# SPBC1105.08, Transmembrane 9 superfamily protein C1105.08 in Schizosaccharomyces pombe

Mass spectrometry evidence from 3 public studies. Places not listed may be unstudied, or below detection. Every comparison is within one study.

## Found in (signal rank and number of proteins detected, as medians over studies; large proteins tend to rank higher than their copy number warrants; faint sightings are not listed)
* cultured cells	#2300 of 3600 (1 study)

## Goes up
* phosphate-free medium for 8 h vs before starvation — Schizosaccharomyces pombe whole-cell lysates — 1.4-fold
* phosphate-free medium for 12 h vs before starvation — Schizosaccharomyces pombe whole-cell lysates — 1.3-fold
* phosphate-free medium for 24 h vs before starvation — Schizosaccharomyces pombe whole-cell lysates — 1.5-fold
* phosphate starvation for 12 h vs phosphate-replete medium — culture medium of Schizosaccharomyces pombe cells grown in defined synthetic medium for 12 h — quantified only in phosphate-starved (n=3)